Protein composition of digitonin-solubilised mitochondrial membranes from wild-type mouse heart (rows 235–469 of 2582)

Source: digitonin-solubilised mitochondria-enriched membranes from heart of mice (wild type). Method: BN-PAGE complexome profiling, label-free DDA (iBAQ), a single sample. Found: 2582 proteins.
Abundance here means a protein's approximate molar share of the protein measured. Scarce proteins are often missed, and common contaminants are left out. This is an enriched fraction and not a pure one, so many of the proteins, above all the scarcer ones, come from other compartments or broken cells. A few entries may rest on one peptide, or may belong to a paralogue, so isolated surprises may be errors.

Rank,Symbol,Accession,Name,Abundance (ppm)
235,Tomm20,Q9DCC8,Mitochondrial import receptor subunit TOM20 homolog,330
236,Romo1,P60603,Reactive oxygen species modulator 1,310
237,Mtnd4l,P03903,NADH-ubiquinone oxidoreductase chain 4L,310
238,Tomm22,Q9CPQ3,Mitochondrial import receptor subunit TOM22 homolog,310
239,Opa1,P58281,"Dynamin-like GTPase OPA1, mitochondrial",310
240,Arhgdia,Q99PT1,Rho GDP-dissociation inhibitor 1,310
241,Hibadh,Q99L13,"3-hydroxyisobutyrate dehydrogenase, mitochondrial",300
242,Dbi,P31786,Acyl-CoA-binding protein,290
243,Fundc2,Q9D6K8,FUN14 domain-containing protein 2,290
244,Anxa5,P48036,Annexin A5,290
245,Bdh1,Q80XN0,"D-beta-hydroxybutyrate dehydrogenase, mitochondrial",280
246,Hint2,Q9D0S9,Adenosine 5'-monophosphoramidase HINT2,280
247,Tmem256,Q5F285,Transmembrane protein 256,280
248,Lgals1,P16045,Galectin-1,270
249,Prdx6,Q6GT24,Peroxiredoxin-6,270
250,Ak2,Q9WTP6,"Adenylate kinase 2, mitochondrial",270
251,Smim20,D3Z7Q2,Small integral membrane protein 20,260
252,Fis1,Q9CQ92,Mitochondrial fission 1 protein,260
253,Rab1b,Q9D1G1,Ras-related protein Rab-1B,260
254,Calr,P14211,Calreticulin,250
255,Cyb5a,G5E850,"Cytochrome b-5, isoform CRA_a",250
256,Rap1a,P62835,Ras-related protein Rap-1A,250
257,Eif5a,P63242,Eukaryotic translation initiation factor 5A-1,250
258,Sdr39u1,Q5M8N4,Epimerase family protein SDR39U1,250
259,Timm50,Q9D880,Mitochondrial import inner membrane translocase subunit TIM50,250
260,Rab10,P61027,Ras-related protein Rab-10,250
261,Adipoq,Q60994,Adiponectin,240
262,Pgm1,Q9D0F9,Phosphoglucomutase-1,240
263,Hibch,Q8QZS1,"3-hydroxyisobutyryl-CoA hydrolase, mitochondrial",240
264,Slc16a1,P53986,Monocarboxylate transporter 1,230
265,Dbt,P53395,"Lipoamide acyltransferase component of branched-chain alpha-keto acid dehydrogenase complex, mitochondrial",230
266,Rab7a,P51150,Ras-related protein Rab-7a,230
267,Maob,Q8BW75,Amine oxidase [flavin-containing] B,230
268,Ogdhl,E9Q7L0,Oxoglutarate dehydrogenase-like,230
269,Pccb,Q99MN9,"Propionyl-CoA carboxylase beta chain, mitochondrial",230
270,Hspb1,P14602,Heat shock protein beta-1,230
271,Coq8a,Q60936,"Atypical kinase COQ8A, mitochondrial",220
272,Acad9,Q8JZN5,"Complex I assembly factor ACAD9, mitochondrial",210
273,Rab11b,P46638,Ras-related protein Rab-11B,210
274,Ywhaz,P63101,14-3-3 protein zeta/delta,210
275,Slc35a4,A0A087WQH8,Probable UDP-sugar transporter protein SLC35A4,210
276,Cfl1,P18760,Cofilin-1,210
277,Pygb,Q8CI94,"Glycogen phosphorylase, brain form",210
278,Letm1,Q9Z2I0,Mitochondrial proton/calcium exchanger protein,200
279,C1qbp,Q8R5L1,"Complement component 1 Q subcomponent-binding protein, mitochondrial",200
280,Mccc2,Q3ULD5,"Methylcrotonoyl-CoA carboxylase beta chain, mitochondrial",200
281,Fkbp1a,P26883,Peptidyl-prolyl cis-trans isomerase FKBP1A,200
282,Ttr,P07309,Transthyretin,200
283,Tpt1,P63028,Translationally-controlled tumor protein,200
284,Macrod1,Q922B1,ADP-ribose glycohydrolase MACROD1,200
285,Gstp1,P19157,Glutathione S-transferase P 1,200
286,Ldb3,Q9JKS4,LIM domain-binding protein 3,190
287,Aldh6a1,Q9EQ20,"Methylmalonate-semialdehyde/malonate-semialdehyde dehydrogenase [acylating], mitochondrial",190
288,Eno2,A0A0N4SUX5,Gamma-enolase,190
289,Aldh4a1,Q8CHT0,"Delta-1-pyrroline-5-carboxylate dehydrogenase, mitochondrial",190
290,Opa3,Q505D7,Optic atrophy 3 protein homolog,190
291,Ehd1,Q9WVK4,EH domain-containing protein 1,190
292,Cat,P24270,Catalase,190
293,Ahsg,P29699,Alpha-2-HS-glycoprotein,190
294,Prdx5,P99029,"Peroxiredoxin-5, mitochondrial",190
295,Rab6a,P35279,Ras-related protein Rab-6A,180
296,Gnb2,P62880,Guanine nucleotide-binding protein G(I)/G(S)/G(T) subunit beta-2,180
297,Scp2,P32020,Sterol carrier protein 2,180
298,Pcca,Q91ZA3,"Propionyl-CoA carboxylase alpha chain, mitochondrial",180
299,Rhoc,Q62159,Rho-related GTP-binding protein RhoC,180
300,Tmem65,Q4VAE3,Transmembrane protein 65,180
301,Micos10,Q7TNS2,MICOS complex subunit Mic10,180
302,Ephx2,P34914,Bifunctional epoxide hydrolase 2,180
303,Slc25a42,Q8R0Y8,Mitochondrial coenzyme A transporter SLC25A42,180
304,Ociad1,Q9CRD0,OCIA domain-containing protein 1,170
305,Serpinh1,P19324,Serpin H1,170
306,Hk2,O08528,Hexokinase-2,170
307,Cox8b,P48772,"Cytochrome c oxidase subunit 8B, mitochondrial",170
308,Rmdn1,Q9DCV4,Regulator of microtubule dynamics protein 1,160
309,Atad1,Q9D5T0,Outer mitochondrial transmembrane helix translocase,160
310,Afg3l2,Q8JZQ2,Mitochondrial inner membrane m-AAA protease component AFG3L2,160
311,Ca2,P00920,Carbonic anhydrase 2,160
312,Coq5,Q9CXI0,"2-methoxy-6-polyprenyl-1,4-benzoquinol methylase, mitochondrial",160
313,Tmem143,A0A1B0GT63,Transmembrane protein 143,160
314,Eci2,Q3TCD4,"Enoyl-CoA delta isomerase 2, mitochondrial",160
315,Ywhag,P61982,14-3-3 protein gamma,160
316,Glud1,P26443,"Glutamate dehydrogenase 1, mitochondrial",150
317,Hmgb1,A0A0J9YUZ4,High mobility group protein B1,150
318,Hsdl2,Q2TPA8,Hydroxysteroid dehydrogenase-like protein 2,150
319,Nceh1,Q8BLF1,Neutral cholesterol ester hydrolase 1,150
320,Ppif,Q99KR7,"Peptidyl-prolyl cis-trans isomerase F, mitochondrial",150
321,Zbed5,D3Z5B1,"Zinc finger, BED type-containing 5",150
322,Serpina1e,Q00898,Alpha-1-antitrypsin 1-5,150
323,Ctsd,P18242,Cathepsin D,150
324,Park7,Q99LX0,Parkinson disease protein 7 homolog,150
325,Glo1,Q9CPU0,Lactoylglutathione lyase,150
326,Ptges2,Q8BWM0,Prostaglandin E synthase 2,150
327,P4hb,P09103,Protein disulfide-isomerase,140
328,Cd81,P35762,CD81 antigen,140
329,Ak3,Q9WTP7,"GTP:AMP phosphotransferase AK3, mitochondrial",140
330,Hsp90b1,P08113,Endoplasmin,140
331,Arf1,P84078,ADP-ribosylation factor 1,140
332,Bcs1l,Q9CZP5,Mitochondrial chaperone BCS1,140
333,Fth1,P09528,Ferritin heavy chain,140
334,Hint1,P70349,Adenosine 5'-monophosphoramidase HINT1,140
335,Higd2a,Q9CQJ1,HIG1 domain family member 2A,140
336,Rab2a,P53994,Ras-related protein Rab-2A,140
337,Tuba4a,A0A0A0MQA5,Tubulin alpha chain,140
338,Pdia3,P27773,Protein disulfide-isomerase A3,140
339,Fam210a,Q8BGY7,Protein FAM210A,140
340,Dmac1,Q9CQ00,Distal membrane-arm assembly complex protein 1,130
341,Oat,P29758,"Ornithine aminotransferase, mitochondrial",130
342,Acadsb,Q9DBL1,"Short/branched chain specific acyl-CoA dehydrogenase, mitochondrial",130
343,Eef2,P58252,Elongation factor 2,130
344,Ndufaf3,Q9JKL4,NADH dehydrogenase [ubiquinone] 1 alpha subcomplex assembly factor 3,130
345,Ddt,O35215,D-dopachrome decarboxylase,130
346,Timm44,O35857,Mitochondrial import inner membrane translocase subunit TIM44,130
347,Vcp,Q01853,Transitional endoplasmic reticulum ATPase,130
348,Clybl,Q8R4N0,"Citramalyl-CoA lyase, mitochondrial",130
349,Rack1,P68040,Small ribosomal subunit protein RACK1,120
350,Rpsa,P14206,Small ribosomal subunit protein uS2,120
351,Akr1b10,G5E895,"Aldo-keto reductase family 1, member B10 (aldose reductase)",120
352,Spryd4,Q91WK1,SPRY domain-containing protein 4,120
353,Rps12,P63323,Small ribosomal subunit protein eS12,120
354,Cyb5r3,Q9DCN2,NADH-cytochrome b5 reductase 3,120
355,Myom2,Q14BI5,Myomesin 2,120
356,Acaa1a,Q921H8,"3-ketoacyl-CoA thiolase A, peroxisomal",120
357,Lrpprc,Q6PB66,"Leucine-rich PPR motif-containing protein, mitochondrial",120
358,Grpel1,Q99LP6,"GrpE protein homolog 1, mitochondrial",120
359,Ppa2,Q91VM9,"Inorganic pyrophosphatase 2, mitochondrial",120
360,Prxl2b,Q9DB60,Prostamide/prostaglandin F synthase,110
361,Mpv17,D3YWI4,Protein Mpv17,110
362,Rac1,P63001,Ras-related C3 botulinum toxin substrate 1,110
363,Gnai2,P08752,Guanine nucleotide-binding protein G(i) subunit alpha-2,110
364,Plin3,Q9DBG5,Perilipin-3,110
365,Ran,P62827,GTP-binding nuclear protein Ran,110
366,Gstk1,Q9DCM2,Glutathione S-transferase kappa 1,110
367,Mccc1,Q99MR8,"Methylcrotonoyl-CoA carboxylase subunit alpha, mitochondrial",110
368,Myadm,O35682,Myeloid-associated differentiation marker,110
369,Rplp2,P99027,Large ribosomal subunit protein P2,110
370,Coq3,Q8BMS4,"Ubiquinone biosynthesis O-methyltransferase, mitochondrial",110
371,Atpif1,E9PV44,"ATPase inhibitor, mitochondrial",110
372,Coa3,Q9D2R6,"Cytochrome c oxidase assembly factor 3 homolog, mitochondrial",110
373,Abcb8,Q9CXJ4,Mitochondrial potassium channel ATP-binding subunit,110
374,Nppa,P05125,Natriuretic peptides A,110
375,Coq6,Q8R1S0,"Ubiquinone biosynthesis monooxygenase COQ6, mitochondrial",110
376,Esd,H3BKH6,S-formylglutathione hydrolase,110
377,Mif,P34884,Macrophage migration inhibitory factor,110
378,Serpina1b,P22599,Alpha-1-antitrypsin 1-2,110
379,Bckdhb,Q6P3A8,"2-oxoisovalerate dehydrogenase subunit beta, mitochondrial",110
380,Cfl2,P45591,Cofilin-2,110
381,Spr,Q91XH5,Sepiapterin reductase,110
382,Dhrs4,Q99LB2,Dehydrogenase/reductase SDR family member 4,110
383,Smyd1,P97443,Histone-lysine N-methyltransferase Smyd1,100
384,Hsd17b8,P50171,(3R)-3-hydroxyacyl-CoA dehydrogenase,100
385,Tmem126a,Q9D8Y1,Transmembrane protein 126A,100
386,Slc4a1,P04919,Band 3 anion transport protein,100
387,Cox7a2l,E9PZS8,"Cytochrome c oxidase subunit 7A-related protein, mitochondrial",100
388,Pam16,Q9CQV1,Mitochondrial import inner membrane translocase subunit TIM16,100
389,Pzp,Q61838,Pregnancy zone protein,99
390,Sccpdh,Q8R127,Saccharopine dehydrogenase-like oxidoreductase,98
391,Gm20498,E9PVN6,Predicted gene 20498,98
392,Txn,P10639,Thioredoxin,98
393,Mybpc3,E9Q9T8,"Myosin-binding protein C, cardiac-type",97
394,Gdi2,Q61598,Rab GDP dissociation inhibitor beta,97
395,Ndufaf2,Q59J78,NADH dehydrogenase [ubiquinone] 1 alpha subcomplex assembly factor 2,97
396,Gsta4,P24472,Glutathione S-transferase A4,97
397,Cdc42,P60766,Cell division control protein 42 homolog,95
398,Fhl2,O70433,Four and a half LIM domains protein 2,95
399,Ube2l3,P68037,Ubiquitin-conjugating enzyme E2 L3,93
400,Hhatl,Q9D1G3,Protein-cysteine N-palmitoyltransferase HHAT-like protein,93
401,Rtn4ip1,A0A0R4J0S3,Reticulon 4 interacting protein 1,92
402,Ube2n,P61089,Ubiquitin-conjugating enzyme E2 N,91
403,Cav3,P51637,Caveolin-3,91
404,Dnajc11,Q5U458,DnaJ homolog subfamily C member 11,91
405,Iars2,Q8BIJ6,"Isoleucine--tRNA ligase, mitochondrial",90
406,Gstm2,P15626,Glutathione S-transferase Mu 2,89
407,Lonp1,Q8CGK3,"Lon protease homolog, mitochondrial",89
408,Msn,P26041,Moesin,88
409,Rab5a,Q9CQD1,Ras-related protein Rab-5A,88
410,Bcat2,O35855,"Branched-chain-amino-acid aminotransferase, mitochondrial",86
411,Mrpl12,Q9DB15,Large ribosomal subunit protein bL12m,86
412,Hccs,P53702,Holocytochrome c-type synthase,85
413,Hnrnpa2b1,O88569,Heterogeneous nuclear ribonucleoproteins A2/B1,85
414,mt-Nd2,P03893,NADH-ubiquinone oxidoreductase chain 2,85
415,Tomm5,B1AXP6,Mitochondrial import receptor subunit TOM5 homolog,85
416,Cyb5r1,Q9DB73,NADH-cytochrome b5 reductase 1,84
417,Rtn2,O70622,Reticulon-2,83
418,Ndufaf4,Q9D1H6,NADH dehydrogenase [ubiquinone] 1 alpha subcomplex assembly factor 4,83
419,Rab21,P35282,Ras-related protein Rab-21,83
420,Ckb,Q04447,Creatine kinase B-type,83
421,Sh3bgr,Q9WUZ7,SH3 domain-binding glutamic acid-rich protein,83
422,Irgm1,J7NUP1,Immunity-related GTPase family M protein 1,82
423,Wdr1,O88342,WD repeat-containing protein 1,81
424,Eif4a2,P10630,Eukaryotic initiation factor 4A-II,81
425,Rpl38,Q9JJI8,Large ribosomal subunit protein eL38,80
426,Selenbp1,P17563,Methanethiol oxidase,79
427,Ces1d,Q8VCT4,Carboxylesterase 1D,79
428,Arl6ip5,Q8R5J9,PRA1 family protein 3,78
429,Tsfm,Q9CZR8,"Elongation factor Ts, mitochondrial",78
430,Atad3a,Q925I1,ATPase family AAA domain-containing protein 3A,77
431,Lpl,P11152,Lipoprotein lipase,76
432,Hrc,G5E8J6,"Histidine rich calcium binding protein, isoform CRA_a",76
433,Tmem109,D3Z7P2,Transmembrane protein 109,75
434,Grhpr,Q91Z53,Glyoxylate reductase/hydroxypyruvate reductase,75
435,Agk,Q9ESW4,"Acylglycerol kinase, mitochondrial",75
436,Aqp1,Q02013,Aquaporin-1,75
437,Slc8a1,G3X9J1,Sodium/calcium exchanger 1,74
438,Rps14,P62264,Small ribosomal subunit protein uS11,74
439,Art3,Q8R2G4,Ecto-ADP-ribosyltransferase 3,74
440,Aldh5a1,Q8BWF0,"Succinate-semialdehyde dehydrogenase, mitochondrial",74
441,Lypla1,J3QP56,Acyl-protein thioesterase 1,73
442,Sar1b,Q9CQC9,Small COPII coat GTPase SAR1B,73
443,Ptgr3,Q8BGC4,Prostaglandin reductase-3,73
444,Pdia6,Q3TML0,Protein disulfide-isomerase A6,72
445,Timm13,P62075,Mitochondrial import inner membrane translocase subunit Tim13,72
446,Rplp1,P47955,Large ribosomal subunit protein P1,71
447,Apobec2,Q9WV35,C->U-editing enzyme APOBEC-2,70
448,Sumo2,H7BWX9,Small ubiquitin-related modifier 2,70
449,Ugp2,Q91ZJ5,UTP--glucose-1-phosphate uridylyltransferase,69
450,Taco1,Q8K0Z7,Translational activator of cytochrome c oxidase 1,69
451,Cavin1,O54724,Caveolae-associated protein 1,69
452,Rab1a,P62821,Ras-related protein Rab-1A,69
453,Mmut,P16332,"Methylmalonyl-CoA mutase, mitochondrial",69
454,Pdk2,Q9JK42,"[Pyruvate dehydrogenase (acetyl-transferring)] kinase isozyme 2, mitochondrial",68
455,Cdh13,Q9WTR5,Cadherin-13,68
456,Dstn,Q9R0P5,Destrin,68
457,Acox1,Q9R0H0,Peroxisomal acyl-coenzyme A oxidase 1,68
458,Ces1c,P23953,Carboxylesterase 1C,68
459,Pgls,Q9CQ60,6-phosphogluconolactonase,68
460,Slc25a22,Q9D6M3,Mitochondrial glutamate carrier 1,67
461,Pxmp2,Q5D073,Peroxisomal membrane protein 2,67
462,Tgm2,P21981,Protein-glutamine gamma-glutamyltransferase 2,66
463,Gm10273,Q9CXU4,Mitochondrial import inner membrane translocase subunit TIM23,66
464,Pcmt1,F7D432,Protein-L-isoaspartate O-methyltransferase,66
465,Dcakd,Q8BHC4,Dephospho-CoA kinase domain-containing protein,66
466,Chchd7,Q8K2Q5,Coiled-coil-helix-coiled-coil-helix domain-containing protein 7,66
467,Txn2,G3UZY2,"Thioredoxin, mitochondrial",66
468,Mlycd,Q99J39,"Malonyl-CoA decarboxylase, mitochondrial",65
469,Trap1,Q9CQN1,"Heat shock protein 75 kDa, mitochondrial",65